# MGAL_10B042068 Malate dehydrogenase, Mytilus galloprovincialis

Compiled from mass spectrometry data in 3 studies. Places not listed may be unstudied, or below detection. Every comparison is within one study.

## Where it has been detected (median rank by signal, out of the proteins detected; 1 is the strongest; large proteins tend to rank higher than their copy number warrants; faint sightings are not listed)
- oocytes  #62 of 2700 (1 study)
- gill  #210 of 3600 (1 study)
- hemocytes  #380 of 1100 (1 study)